== Glyceraldehyde-3-phosphate dehydrogenase (Os04g0459500) in Oryza sativa ==

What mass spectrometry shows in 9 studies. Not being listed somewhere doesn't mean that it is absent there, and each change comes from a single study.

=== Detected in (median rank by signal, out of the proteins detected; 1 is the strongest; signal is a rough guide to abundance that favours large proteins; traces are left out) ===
seedling [rank 16 of 4200 (1 study)]
leaf [rank 25 of 6800 (6 studies, 8 to 250)]
leaf (Oryza sativa with Schizotetranychus oryzae) [rank 12 of 510 (1 study)]
shoot (Oryza sativa with Rhizoctonia solani) [rank 61 of 4300 (1 study)]
shoot [rank 66 of 4300 (1 study)]
seed [rank 2200 of 6000 (1 study)]

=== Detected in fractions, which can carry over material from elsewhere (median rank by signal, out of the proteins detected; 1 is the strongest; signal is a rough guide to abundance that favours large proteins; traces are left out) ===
leaf, plasma membrane [rank 58 of 2000 (1 study)]
shoot, extracellular vesicles [rank 220 of 3900 (1 study)]
shoot, extracellular vesicles (Oryza sativa with Rhizoctonia solani) [rank 250 of 3300 (1 study)]

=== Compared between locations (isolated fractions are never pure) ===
seed vs leaf [Oryza sativa]: 18-fold lower (n=3)